## Glyoxylate/succinic semialdehyde reductase 1 (GLYR1), Arabidopsis thaliana [Q9LSV0]

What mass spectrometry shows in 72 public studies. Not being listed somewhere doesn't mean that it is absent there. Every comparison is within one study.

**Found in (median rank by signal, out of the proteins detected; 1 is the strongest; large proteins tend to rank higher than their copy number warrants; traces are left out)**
leaf: no. 340 of 2100 (17 studies, middle half 320 to 410)
whole plant: no. 530 of 4600 (5 studies, 390 to 860)
rosette: no. 410 of 2500 (5 studies, 340 to 620)
shoot: no. 520 of 4100 (6 studies, 130 to 2800)
seedling: no. 570 of 3900 (20 studies, middle half 400 to 870)
cell suspension culture: no. 650 of 4800 (1 study)
root: no. 720 of 4800 (7 studies, 200 to 3400)
leaf epidermis: no. 690 of 3700 (1 study)
leaf epidermis (Arabidopsis thaliana with Fusarium graminearum): no. 690 of 3600 (1 study)
seedling (Arabidopsis thaliana with Actinacidiphila cocklensis): no. 600 of 2400 (1 study)
seedling (Arabidopsis thaliana with Actinacidiphila bryophytorum): no. 650 of 2400 (1 study)
cultured cells: no. 820 of 3500 (3 studies, 680 to 1700)
dry seed: no. 960 of 2800 (1 study)
mature pollen: no. 1200 of 3700 (1 study)
seed: no. 880 of 1400 (3 studies, 630 to 970)

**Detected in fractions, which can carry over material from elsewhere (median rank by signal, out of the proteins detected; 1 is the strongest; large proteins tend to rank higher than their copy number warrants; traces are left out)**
hypocotyl, cytosol: no. 300 of 2900 (1 study)
cotyledon, soluble fraction: no. 280 of 1800 (1 study)
cell suspension culture, soluble fraction: no. 540 of 6000 (1 study)
seed, monosomes: no. 980 of 6300 (1 study)
seed, polysomes: no. 910 of 5300 (1 study)
leaf, membranes: no. 670 of 2600 (1 study)

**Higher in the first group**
72 h white light vs 0 h (etiolated) [whole seedlings of Arabidopsis thaliana Col-0 grown 3 days in the dark]: 2.3-fold (n=3)
96 h white light vs 0 h (etiolated) [whole seedlings of Arabidopsis thaliana Col-0 grown 3 days in the dark]: 2.6-fold (n=3)

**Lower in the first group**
Albugo candida Nc2 infection (10 days) vs uninfected [apoplastic fluid from leaves of Arabidopsis thaliana]: 2.4-fold (n=3)
lincomycin vs untreated, in Col-0 [6-day-old Arabidopsis thaliana Col-0 seedlings]: 1.7-fold (n=3)

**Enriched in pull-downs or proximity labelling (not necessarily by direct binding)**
BIN2-YFP-TurboID vs YFP-YFP-TurboID proximity labeling [transgenic Arabidopsis thaliana seedlings expressing TurboID fusions, grown 16 days on 14N or 15N medium]: 2.5-fold (n=2)
GFP-FREE1 pull-down vs GFP alone [anti-GFP pull-downs from Arabidopsis thaliana seedlings]: quantified only in GFP-FREE1 (n=3)
SWP73A-YFP pull-down vs YFP-only control [anti-GFP pull-downs from three-week-old Arabidopsis thaliana plants]: 3-fold (n=6)
SWP73B-YFP pull-down vs YFP-only control [anti-GFP pull-downs from three-week-old Arabidopsis thaliana plants]: 2.5-fold (n=6)
SWI3D-YFP pull-down vs YFP-only control [anti-GFP pull-downs from three-week-old Arabidopsis thaliana plants]: 2.1-fold (n=3)